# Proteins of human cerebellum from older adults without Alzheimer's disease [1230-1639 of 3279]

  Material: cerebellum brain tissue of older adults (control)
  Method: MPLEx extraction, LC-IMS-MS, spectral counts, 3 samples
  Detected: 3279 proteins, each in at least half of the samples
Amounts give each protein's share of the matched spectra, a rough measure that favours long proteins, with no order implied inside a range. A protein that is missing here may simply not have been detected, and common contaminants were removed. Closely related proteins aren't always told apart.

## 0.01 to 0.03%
  41_HUMAN Protein 4.1
  ABHD12 Lysophosphatidylserine lipase ABHD12 [Q8N2K0]
  ABHD14B Putative protein-lysine deacylase ABHD14B [Q96IU4]
  ABLIM3 Actin-binding LIM protein 3 [O94929]
  ACOX1 Peroxisomal acyl-coenzyme A oxidase 1 [Q15067]
  ACSF3 Malonate--CoA ligase ACSF3, mitochondrial [Q4G176]
  ACSS1 Acetyl-coenzyme A synthetase 2-like, mitochondrial [Q9NUB1]
  ACTR3B Actin-related protein 3B [Q9P1U1]
  ADAM11 Disintegrin and metalloproteinase domain-containing protein 11 [O75078]
  ADGRL3 Adhesion G protein-coupled receptor L3 [Q9HAR2]
  ADK Adenosine kinase [P55263]
  AFDN Afadin [P55196]
  AGO1 Protein argonaute-1 [Q9UL18]
  AGRN Agrin [O00468]
  APEH Acylamino-acid-releasing enzyme [P13798]
  APOB Apolipoprotein B-100 [P04114]
  APOD Apolipoprotein D [P05090]
  APP Amyloid-beta precursor protein [P05067]
  AQP4 Aquaporin-4 [P55087]
  ARFGAP1 ADP-ribosylation factor GTPase-activating protein 1 [Q8N6T3]
  ARHGEF2 Rho guanine nucleotide exchange factor 2 [Q92974]
  ARL6IP5 PRA1 family protein 3 [O75915]
  ARPC3 Actin-related protein 2/3 complex subunit 3 [O15145]
  ASRGL1 Isoaspartyl peptidase/L-asparaginase [Q7L266]
  ATG7 Ubiquitin-like modifier-activating enzyme ATG7 [O95352]
  ATP2A3 Sarcoplasmic/endoplasmic reticulum calcium ATPase 3 [Q93084]
  ATP5ME ATP synthase F(0) complex subunit e, mitochondrial [P56385]
  ATP6AP2 Renin receptor [O75787]
  AUH Methylglutaconyl-CoA hydratase, mitochondrial [Q13825]
  BAG5 BAG family molecular chaperone regulator 5 [Q9UL15]
  BAIAP2 BAR/IMD domain-containing adapter protein 2 [Q9UQB8]
  BPNT1 3'(2'),5'-bisphosphate nucleotidase 1 [O95861]
  BRK1 Protein BRICK1 [Q8WUW1]
  BROX BRO1 domain-containing protein BROX [Q5VW32]
  BTBDB_HUMAN Ankyrin repeat and BTB/POZ domain-containing protein BTBD11
  BUB3 Mitotic checkpoint protein BUB3 [O43684]
  BZW1_HUMAN Basic leucine zipper and W2 domain-containing protein 1
  CAB39 Calcium-binding protein 39 [Q9Y376]
  CAMK1D Calcium/calmodulin-dependent protein kinase type 1D [Q8IU85]
  CARS1 Cysteine--tRNA ligase, cytoplasmic [P49589]
  CASKIN1 Caskin-1 [Q8WXD9]
  CDC37 Hsp90 co-chaperone Cdc37 [Q16543]
  CDC42EP4 Cdc42 effector protein 4 [Q9H3Q1]
  CDK5 Cyclin-dependent kinase 5 [Q00535]
  CDKN1B Cyclin-dependent kinase inhibitor 1B [P46527]
  CELF1 CUGBP Elav-like family member 1 [Q92879]
  CENPV Centromere protein V [Q7Z7K6]
  CHGB Secretogranin-1 [P05060]
  CHP1 Calcineurin B homologous protein 1 [Q99653]
  CLIP2 CAP-Gly domain-containing linker protein 2 [Q9UDT6]
  CLTA Clathrin light chain A [P09496]
  CLTB Clathrin light chain B [P09497]
  CNTNAP2 Contactin-associated protein-like 2 [Q9UHC6]
  COASY Bifunctional coenzyme A synthase [Q13057]
  COL4A2 Collagen alpha-2(IV) chain [P08572]
  COL6A2 Collagen alpha-2(VI) chain [P12110]
  COPS6 COP9 signalosome complex subunit 6 [Q7L5N1]
  COQ9 Ubiquinone biosynthesis protein COQ9, mitochondrial [O75208]
  COX6A1 Cytochrome c oxidase subunit 6A1, mitochondrial [P12074]
  CPLX1 Complexin-1 [O14810]
  CPSF6 Cleavage and polyadenylation specificity factor subunit 6 [Q16630]
  CPT2 Carnitine O-palmitoyltransferase 2, mitochondrial [P23786]
  CRIP2 Cysteine-rich protein 2 [P52943]
  CRK Adapter molecule crk [P46108]
  CSDE1 Cold shock domain-containing protein E1 [O75534]
  CST3 Cystatin-C [P01034]
  CTNNA3 Catenin alpha-3 [Q9UI47]
  CTNND1 Catenin delta-1 [O60716]
  CTTN Src substrate cortactin [Q14247]
  CUTA Protein CutA [O60888]
  CYB5R1 NADH-cytochrome b5 reductase 1 [Q9UHQ9]
  CYFIP1 Cytoplasmic FMR1-interacting protein 1 [Q7L576]
  DAO D-amino-acid oxidase [P14920]
  DAZAP1 DAZ-associated protein 1 [Q96EP5]
  DBN1 Drebrin [Q16643]
  DCLK2 Serine/threonine-protein kinase DCLK2 [Q8N568]
  DCPS m7GpppX diphosphatase [Q96C86]
  DCTN4 Dynactin subunit 4 [Q9UJW0]
  DDOST Dolichyl-diphosphooligosaccharide--protein glycosyltransferase 48 kDa subunit [P39656]
  DEK Protein DEK [P35659]
  DGKG Diacylglycerol kinase gamma [P49619]
  DIRAS2 GTP-binding protein Di-Ras2 [Q96HU8]
  DLG1 Disks large homolog 1 [Q12959]
  DLGAP1 Disks large-associated protein 1 [O14490]
  DNAJA3 DnaJ homolog subfamily A member 3, mitochondrial [Q96EY1]
  DNAJB2 DnaJ homolog subfamily B member 2 [P25686]
  DNAJC11 DnaJ homolog subfamily C member 11 [Q9NVH1]
  DNAJC5 DnaJ homolog subfamily C member 5 [Q9H3Z4]
  DNPEP Aspartyl aminopeptidase [Q9ULA0]
  DPP7 Dipeptidyl peptidase 2 [Q9UHL4]
  DR1 Protein Dr1 [Q01658]
  DYNLL1 Dynein light chain 1, cytoplasmic [P63167]
  EDC4 Enhancer of mRNA-decapping protein 4 [Q6P2E9]
  EGFR Epidermal growth factor receptor [P00533]
  EIF2S3 Eukaryotic translation initiation factor 2 subunit 3 [P41091]
  EIF3B Eukaryotic translation initiation factor 3 subunit B [P55884]
  EIF3C/EIF3CL Eukaryotic translation initiation factor 3 subunit C [Q99613]
  EIF3F Eukaryotic translation initiation factor 3 subunit F [O00303]
  EIF3I Eukaryotic translation initiation factor 3 subunit I [Q13347]
  EIF3M Eukaryotic translation initiation factor 3 subunit M [Q7L2H7]
  EIF4B Eukaryotic translation initiation factor 4B [P23588]
  ELOC Elongin-C [Q15369]
  EPHX2 Bifunctional epoxide hydrolase 2 [P34913]
  ERGIC1 Endoplasmic reticulum-Golgi intermediate compartment protein 1 [Q969X5]
  ERO1A ERO1-like protein alpha [Q96HE7]
  ETBR2_HUMAN Prosaposin receptor GPR37L1
  EXOG Nuclease EXOG, mitochondrial [Q9Y2C4]
  EZR Ezrin [P15311]
  F213A_HUMAN Redox-regulatory protein FAM213A
  FABP3 Fatty acid-binding protein, heart [P05413]
  FAHD2A Oxaloacetate tautomerase FAHD2A, mitochondrial [Q96GK7]
  FAHD2B Oxaloacetate tautomerase FAHD2B, mitochondrial [Q6P2I3]
  FAM131B Protein FAM131B [Q86XD5]
  FAM169A Soluble lamin-associated protein of 75 kDa [Q9Y6X4]
  FARP1 FERM, ARHGEF and pleckstrin domain-containing protein 1 [Q9Y4F1]
  FMNL2 Formin-like protein 2 [Q96PY5]
  FRY Protein furry homolog [Q5TBA9]
  FTL Ferritin light chain [P02792]
  GAD1 Glutamate decarboxylase 1 [Q99259]
  GAD2 Glutamate decarboxylase 2 [Q05329]
  GALK1 Galactokinase [P51570]
  GAP43 Neuromodulin [P17677]
  GBE1 1,4-alpha-glucan-branching enzyme [Q04446]
  GCN1 Stalled ribosome sensor GCN1 [Q92616]
  GDAP1L1 Ganglioside-induced differentiation-associated protein 1-like 1 [Q96MZ0]
  GGT7 Glutathione hydrolase 7 [Q9UJ14]
  GIT2 ARF GTPase-activating protein GIT2 [Q14161]
  GJA1 Gap junction alpha-1 protein [P17302]
  GLG1 Golgi apparatus protein 1 [Q92896]
  GNAI3 Guanine nucleotide-binding protein G(i) subunit alpha-3 [P08754]
  GNPDA1 Glucosamine-6-phosphate deaminase 1 [P46926]
  GNPDA2 Glucosamine-6-phosphate deaminase 2 [Q8TDQ7]
  GORASP2 Golgi reassembly-stacking protein 2 [Q9H8Y8]
  GPD1 Glycerol-3-phosphate dehydrogenase [NAD(+)], cytoplasmic [P21695]
  GPS1 COP9 signalosome complex subunit 1 [Q13098]
  GPSM1 G-protein-signaling modulator 1 [Q86YR5]
  GRID2IP Delphilin [A4D2P6]
  GRK2 Beta-adrenergic receptor kinase 1 [P25098]
  GRM2 Metabotropic glutamate receptor 2 [Q14416]
  GSK3A Glycogen synthase kinase-3 alpha [P49840]
  GSS Glutathione synthetase [P48637]
  GSTM1 Glutathione S-transferase Mu 1 [P09488]
  GSTM5 Glutathione S-transferase Mu 5 [P46439]
  GSTT1 Glutathione S-transferase theta-1 [P30711]
  GUK1 Guanylate kinase [Q16774]
  H1-3 Histone H1.3 [P16402]
  H1-5 Histone H1.5 [P16401]
  HAPLN4 Hyaluronan and proteoglycan link protein 4 [Q86UW8]
  HDAC2 Histone deacetylase 2 [Q92769]
  HDGFL2 Hepatoma-derived growth factor-related protein 2 [Q7Z4V5]
  HIP1R Huntingtin-interacting protein 1-related protein [O75146]
  HNRNPAB Heterogeneous nuclear ribonucleoprotein A/B [Q99729]
  HNRNPF Heterogeneous nuclear ribonucleoprotein F [P52597]
  HNRNPUL1 Heterogeneous nuclear ribonucleoprotein U-like protein 1 [Q9BUJ2]
  HOOK3 Protein Hook homolog 3 [Q86VS8]
  IBA57 Iron-sulfur cluster assembly factor IBA57, mitochondrial [Q5T440]
  IGLC2/IGLC3 Immunoglobulin lambda constant 2 [P0DOY2]
  IMPA1 Inositol monophosphatase 1 [P29218]
  IMPDH2 Inosine-5'-monophosphate dehydrogenase 2 [P12268]
  IPO9 Importin-9 [Q96P70]
  ITGAV Integrin alpha-V [P06756]
  KARS1 Lysine--tRNA ligase [Q15046]
  KCTD8 BTB/POZ domain-containing protein KCTD8 [Q6ZWB6]
  KGD4 Alpha-ketoglutarate dehydrogenase component 4 [P82909]
  KLC2 Kinesin light chain 2 [Q9H0B6]
  KPNA4 Importin subunit alpha-3 [O00629]
  KYAT3 Kynurenine--oxoglutarate transaminase 3 [Q6YP21]
  LGALS3 Galectin-3 [P17931]
  LGI1 Leucine-rich glioma-inactivated protein 1 [O95970]
  LRRC8A Volume-regulated anion channel subunit LRRC8A [Q8IWT6]
  LRSAM1 E3 ubiquitin-protein ligase LRSAM1 [Q6UWE0]
  LYPLA1 Acyl-protein thioesterase 1 [O75608]
  LYPLA2 Acyl-protein thioesterase 2 [O95372]
  MACROD1 ADP-ribose glycohydrolase MACROD1 [Q9BQ69]
  MAP1S Microtubule-associated protein 1S [Q66K74]
  MAP2K4 Dual specificity mitogen-activated protein kinase kinase 4 [P45985]
  MAP6D1 MAP6 domain-containing protein 1 [Q9H9H5]
  MAPRE1 Microtubule-associated protein RP/EB family member 1 [Q15691]
  MBLAC2 Acyl-coenzyme A thioesterase MBLAC2 [Q68D91]
  MCTS1 Malignant T-cell-amplified sequence 1 [Q9ULC4]
  MET7A_HUMAN Methyltransferase-like protein 7A
  MICAL3 [F-actin]-monooxygenase MICAL3 [Q7RTP6]
  MICOS13 MICOS complex subunit MIC13 [Q5XKP0]
  MICU3 Calcium uptake protein 3, mitochondrial [Q86XE3]
  MLF2 Myeloid leukemia factor 2 [Q15773]
  MOG Myelin-oligodendrocyte glycoprotein [Q16653]
  MPC1 Mitochondrial pyruvate carrier 1 [Q9Y5U8]
  MPP1 55 kDa erythrocyte membrane protein [Q00013]
  MPRIP Myosin phosphatase Rho-interacting protein [Q6WCQ1]
  MRAS Ras-related protein M-Ras [O14807]
  MRPL12 Large ribosomal subunit protein bL12m [P52815]
  MTCH1 Mitochondrial carrier homolog 1 [Q9NZJ7]
  MTCL3 Microtubule cross-linking factor 3 [Q5TF21]
  MTFR1L Mitochondrial fission regulator 1-like [Q9H019]
  MTOR Serine/threonine-protein kinase mTOR [P42345]
  MTX1 Metaxin-1 [Q13505]
  MVP Major vault protein [Q14764]
  NAGK N-acetyl-D-glucosamine kinase [Q9UJ70]
  NAKD2_HUMAN NAD kinase 2, mitochondrial
  NAMPT Nicotinamide phosphoribosyltransferase [P43490]
  NAPRT Nicotinate phosphoribosyltransferase [Q6XQN6]
  NCAM2 Neural cell adhesion molecule 2 [O15394]
  NCEH1 Neutral cholesterol ester hydrolase 1 [Q6PIU2]
  NCKIPSD NCK-interacting protein with SH3 domain [Q9NZQ3]
  NCOA7 Nuclear receptor coactivator 7 [Q8NI08]
  NDRG1 Protein NDRG1 [Q92597]
  NDUFA11 NADH dehydrogenase [ubiquinone] 1 alpha subcomplex subunit 11 [Q86Y39]
  NDUFA13 NADH dehydrogenase [ubiquinone] 1 alpha subcomplex subunit 13 [Q9P0J0]
  NDUFA4 Cytochrome c oxidase subunit NDUFA4 [O00483]
  NDUFB1 NADH dehydrogenase [ubiquinone] 1 beta subcomplex subunit 1 [O75438]
  NDUFB7 NADH dehydrogenase [ubiquinone] 1 beta subcomplex subunit 7 [P17568]
  NDUFS5 NADH dehydrogenase [ubiquinone] iron-sulfur protein 5 [O43920]
  NDUFS6 NADH dehydrogenase [ubiquinone] iron-sulfur protein 6, mitochondrial [O75380]
  NDUFS7 NADH dehydrogenase [ubiquinone] iron-sulfur protein 7, mitochondrial [O75251]
  NFIA Nuclear factor 1 A-type [Q12857]
  NIF3L1 NIF3-like protein 1 [Q9GZT8]
  NME1 Nucleoside diphosphate kinase A [P15531]
  NMT1 Glycylpeptide N-tetradecanoyltransferase 1 [P30419]
  NOMO1/NOMO2/NOMO3 BOS complex subunit NOMO1 [Q15155]
  NOP56 Nucleolar protein 56 [O00567]
  NQO2 Ribosyldihydronicotinamide dehydrogenase [quinone] [P16083]
  NRBP1 Nuclear receptor-binding protein [Q9UHY1]
  NRXN2 Neurexin-2 [Q9P2S2]
  NRXN3 Neurexin-3 [Q9Y4C0]
  NSFL1C NSFL1 cofactor p47 [Q9UNZ2]
  NUP155 Nuclear pore complex protein Nup155 [O75694]
  NUP205 Nuclear pore complex protein Nup205 [Q92621]
  NUTF2 Nuclear transport factor 2 [P61970]
  OCIAD1 OCIA domain-containing protein 1 [Q9NX40]
  OGN Mimecan [P20774]
  OMG Oligodendrocyte-myelin glycoprotein [P23515]
  OSBP Oxysterol-binding protein 1 [P22059]
  PACS1 Phosphofurin acidic cluster sorting protein 1 [Q6VY07]
  PACSIN2 Protein kinase C and casein kinase substrate in neurons protein 2 [Q9UNF0]
  PAK2 Serine/threonine-protein kinase PAK 2 [Q13177]
  PANK4 4'-phosphopantetheine phosphatase [Q9NVE7]
  PDCD5 Programmed cell death protein 5 [O14737]
  PDE1A Dual specificity calcium/calmodulin-dependent 3',5'-cyclic nucleotide phosphodiesterase 1A [P54750]
  PGM3 Phosphoacetylglucosamine mutase [O95394]
  PGP Glycerol-3-phosphate phosphatase [A6NDG6]
  PGRMC1 Membrane-associated progesterone receptor component 1 [O00264]
  PHYHIPL Phytanoyl-CoA hydroxylase-interacting protein-like [Q96FC7]
  PICALM Phosphatidylinositol-binding clathrin assembly protein [Q13492]
  PIP4K2A Phosphatidylinositol 5-phosphate 4-kinase type-2 alpha [P48426]
  PIP5K1C Phosphatidylinositol 4-phosphate 5-kinase type-1 gamma [O60331]
  PITRM1 Presequence protease, mitochondrial [Q5JRX3]
  PLCB3 1-phosphatidylinositol 4,5-bisphosphate phosphodiesterase beta-3 [Q01970]
  PLCL2 Inactive phospholipase C-like protein 2 [Q9UPR0]
  PLCXD3 PI-PLC X domain-containing protein 3 [Q63HM9]
  PLIN3 Perilipin-3 [O60664]
  PLPBP Pyridoxal phosphate homeostasis protein [O94903]
  POR NADPH--cytochrome P450 reductase [P16435]
  PPFIA4 Liprin-alpha-4 [O75335]
  PPIF Peptidyl-prolyl cis-trans isomerase F, mitochondrial [P30405]
  PPME1 Protein phosphatase methylesterase 1 [Q9Y570]
  PPP2R5B Serine/threonine-protein phosphatase 2A 56 kDa regulatory subunit beta isoform [Q15173]
  PPP2R5E Serine/threonine-protein phosphatase 2A 56 kDa regulatory subunit epsilon isoform [Q16537]
  PPP3CB Serine/threonine-protein phosphatase 2B catalytic subunit beta isoform [P16298]
  PPP5C Serine/threonine-protein phosphatase 5 [P53041]
  PRCP Lysosomal Pro-X carboxypeptidase [P42785]
  PRDX4 Peroxiredoxin-4 [Q13162]
  PREX1 Phosphatidylinositol 3,4,5-trisphosphate-dependent Rac exchanger 1 protein [Q8TCU6]
  PRKACA cAMP-dependent protein kinase catalytic subunit alpha [P17612]
  PRKAR2B cAMP-dependent protein kinase type II-beta regulatory subunit [P31323]
  PRKCE Protein kinase C epsilon type [Q02156]
  PRMT5 Protein arginine N-methyltransferase 5 [O14744]
  PRODH Proline dehydrogenase 1, mitochondrial [O43272]
  PRPSAP1 Phosphoribosyl pyrophosphate synthase-associated protein 1 [Q14558]
  PRRT2 Proline-rich transmembrane protein 2 [Q7Z6L0]
  PSMA5 Proteasome subunit alpha type-5 [P28066]
  PSMA7 Proteasome subunit alpha type-7 [O14818]
  PSMB3 Proteasome subunit beta type-3 [P49720]
  PSMB4 Proteasome subunit beta type-4 [P28070]
  PSMC1 26S proteasome regulatory subunit 4 [P62191]
  PSMC2 26S proteasome regulatory subunit 7 [P35998]
  PSMD11 26S proteasome non-ATPase regulatory subunit 11 [O00231]
  PSMD5 26S proteasome non-ATPase regulatory subunit 5 [Q16401]
  PSMD7 26S proteasome non-ATPase regulatory subunit 7 [P51665]
  PSME2 Proteasome activator complex subunit 2 [Q9UL46]
  PTGES3 Prostaglandin E synthase 3 [Q15185]
  PTK2B Protein-tyrosine kinase 2-beta [Q14289]
  RAB1A Ras-related protein Rab-1A [P62820]
  RAB35 Ras-related protein Rab-35 [Q15286]
  RAB3GAP1 Rab3 GTPase-activating protein catalytic subunit [Q15042]
  RAB5C Ras-related protein Rab-5C [P51148]
  RAB6B Ras-related protein Rab-6B [Q9NRW1]
  RABGGTA Geranylgeranyl transferase type-2 subunit alpha [Q92696]
  RAD23B UV excision repair protein RAD23 homolog B [P54727]
  RANBP1 Ran-specific GTPase-activating protein [P43487]
  RANGAP1 Ran GTPase-activating protein 1 [P46060]
  RBBP4 Histone-binding protein RBBP4 [Q09028]
  RBM4 RNA-binding protein 4 [Q9BWF3]
  RDX Radixin [P35241]
  RHOT1 Mitochondrial Rho GTPase 1 [Q8IXI2]
  RNPEP Aminopeptidase B [Q9H4A4]
  RO60 RNA-binding protein RO60 [P10155]
  RPL10A Large ribosomal subunit protein uL1 [P62906]
  RPL12 Large ribosomal subunit protein uL11 [P30050]
  RPL13 Large ribosomal subunit protein eL13 [P26373]
  RPL15 Large ribosomal subunit protein eL15 [P61313]
  RPL18 Large ribosomal subunit protein eL18 [Q07020]
  RPL23 Large ribosomal subunit protein uL14 [P62829]
  RPL36 Large ribosomal subunit protein eL36 [Q9Y3U8]
  RPL7 Large ribosomal subunit protein uL30 [P18124]
  RPL7A Large ribosomal subunit protein eL8 [P62424]
  RPL8 Large ribosomal subunit protein uL2 [P62917]
  RPL9 Large ribosomal subunit protein uL6 [P32969]
  RPLP2 Large ribosomal subunit protein P2 [P05387]
  RPS10 Small ribosomal subunit protein eS10 [P46783]
  RPS13 Small ribosomal subunit protein uS15 [P62277]
  RPS15 Small ribosomal subunit protein uS19 [P62841]
  RPS27A Ubiquitin-ribosomal protein eS31 fusion protein [P62979]
  RPS3 Small ribosomal subunit protein uS3 [P23396]
  RPS5 Small ribosomal subunit protein uS7 [P46782]
  RPS6 Small ribosomal subunit protein eS6 [P62753]
  RPS8 Small ribosomal subunit protein eS8 [P62241]
  RPS9 Small ribosomal subunit protein uS4 [P46781]
  RTCA RNA 3'-terminal phosphate cyclase [O00442]
  RUVBL2 RuvB-like 2 [Q9Y230]
  SACM1L Phosphatidylinositol-3-phosphatase SAC1 [Q9NTJ5]
  SAP18 Histone deacetylase complex subunit SAP18 [O00422]
  SARS2 Serine--tRNA ligase, mitochondrial [Q9NP81]
  SCAI Protein SCAI [Q8N9R8]
  SCAMP1 Secretory carrier-associated membrane protein 1 [O15126]
  SCARB2 Lysosome membrane protein 2 [Q14108]
  SDR39U1 Epimerase family protein SDR39U1 [Q9NRG7]
  SEC13 Protein SEC13 homolog [P55735]
  SEC22B Vesicle-trafficking protein SEC22b [O75396]
  SEC24B Protein transport protein Sec24B [O95487]
  SEC24C Protein transport protein Sec24C [P53992]
  SERPINB6 Serpin B6 [P35237]
  SEZ6L2 Seizure 6-like protein 2 [Q6UXD5]
  SF1 Splicing factor 1 [Q15637]
  SFXN5 Sideroflexin-5 [Q8TD22]
  SGTA Small glutamine-rich tetratricopeptide repeat-containing protein alpha [O43765]
  SGTB Small glutamine-rich tetratricopeptide repeat-containing protein beta [Q96EQ0]
  SH3BGRL3 SH3 domain-binding glutamic acid-rich-like protein 3 [Q9H299]
  SH3GL1 Endophilin-A2 [Q99961]
  SH3GL3 Endophilin-A3 [Q99963]
  SIAE Sialate O-acetylesterase [Q9HAT2]
  SLC12A2 Solute carrier family 12 member 2 [P55011]
  SLC25A1 Tricarboxylate transport protein, mitochondrial [P53007]
  SLC2A1 Solute carrier family 2, facilitated glucose transporter member 1 [P11166]
  SLC44A1 Choline transporter-like protein 1 [Q8WWI5]
  SLC44A2 Choline transporter-like protein 2 [Q8IWA5]
  SLC4A10 Sodium-driven chloride bicarbonate exchanger [Q6U841]
  SMARCA2 SWI/SNF-related matrix-associated actin-dependent regulator of chromatin subfamily A member 2 [P51531]
  SMC1A Structural maintenance of chromosomes protein 1A [Q14683]
  SMPDL3B Acid sphingomyelinase-like phosphodiesterase 3b [Q92485]
  SNRNP70 U1 small nuclear ribonucleoprotein 70 kDa [P08621]
  SNRPD2 Small nuclear ribonucleoprotein Sm D2 [P62316]
  SNU13 NHP2-like protein 1 [P55769]
  SNUT2_HUMAN U4/U6.U5 tri-snRNP-associated protein 2
  SNX2 Sorting nexin-2 [O60749]
  SPG20_HUMAN Spartin
  SPG7 Mitochondrial inner membrane m-AAA protease component paraplegin [Q9UQ90]
  SPTBN4 Spectrin beta chain, non-erythrocytic 4 [Q9H254]
  SRGAP3 SLIT-ROBO Rho GTPase-activating protein 3 [O43295]
  SRP68 Signal recognition particle subunit SRP68 [Q9UHB9]
  SRSF3 Serine/arginine-rich splicing factor 3 [P84103]
  SRSF7 Serine/arginine-rich splicing factor 7 [Q16629]
  STAM Signal transducing adapter molecule 1 [Q92783]
  STAT3 Signal transducer and activator of transcription 3 [P40763]
  STK39 STE20/SPS1-related proline-alanine-rich protein kinase [Q9UEW8]
  STOM Stomatin [P27105]
  STRN Striatin [O43815]
  STXBP2 Syntaxin-binding protein 2 [Q15833]
  STXBP3 Syntaxin-binding protein 3 [O00186]
  SUGP2 SURP and G-patch domain-containing protein 2 [Q8IX01]
  SUGT1 Protein SGT1 homolog [Q9Y2Z0]
  SUPT16H FACT complex subunit SPT16 [Q9Y5B9]
  SYP Synaptophysin [P08247]
  TBCE Tubulin-specific chaperone E [Q15813]
  TCEAL5 Transcription elongation factor A protein-like 5 [Q5H9L2]
  TECR Very-long-chain enoyl-CoA reductase [Q9NZ01]
  THY1 Thy-1 membrane glycoprotein [P04216]
  TMEM163 Transmembrane protein 163 [Q8TC26]
  TMLHE Trimethyllysine dioxygenase, mitochondrial [Q9NVH6]
  TNPO1 Transportin-1 [Q92973]
  TNPO2 Transportin-2 [O14787]
  TNS3 Tensin-3 [Q68CZ2]
  TOLLIP Toll-interacting protein [Q9H0E2]
  TPD52 Tumor protein D52 [P55327]
  TPM3 Tropomyosin alpha-3 chain [P06753]
  TPPP3 Tubulin polymerization-promoting protein family member 3 [Q9BW30]
  TRA2B Transformer-2 protein homolog beta [P62995]
  TRIM72 Tripartite motif-containing protein 72 [Q6ZMU5]
  TSFM Elongation factor Ts, mitochondrial [P43897]
  TSNAX Translin-associated protein X [Q99598]
  TTYH1 Protein tweety homolog 1 [Q9H313]
  TUBB1 Tubulin beta-1 chain [Q9H4B7]
  TXN2 Thioredoxin, mitochondrial [Q99757]
  UBA5 Ubiquitin-like modifier-activating enzyme 5 [Q9GZZ9]
  UBE2M NEDD8-conjugating enzyme Ubc12 [P61081]
  UBE2O (E3-independent) E2 ubiquitin-conjugating enzyme [Q9C0C9]
  UFL1 E3 UFM1-protein ligase 1 [O94874]
  UK114_HUMAN Ribonuclease UK114
  UPF1 Regulator of nonsense transcripts 1 [Q92900]
  UQCRFS1P1 Putative cytochrome b-c1 complex subunit Rieske-like protein 1 [P0C7P4]
  USP14 Ubiquitin carboxyl-terminal hydrolase 14 [P54578]
  USP15 Ubiquitin carboxyl-terminal hydrolase 15 [Q9Y4E8]
  VAPB Vesicle-associated membrane protein-associated protein B/C [O95292]
  VBP1 Prefoldin subunit 3 [P61758]
  VPS29 Vacuolar protein sorting-associated protein 29 [Q9UBQ0]
  VPS45 Vacuolar protein sorting-associated protein 45 [Q9NRW7]
  VPS4A Vacuolar protein sorting-associated protein 4A [Q9UN37]
  WASF1 Actin-binding protein WASF1 [Q92558]
  WDR37 WD repeat-containing protein 37 [Q9Y2I8]
  WDR47 WD repeat-containing protein 47 [O94967]
  WDR82 WD repeat-containing protein 82 [Q6UXN9]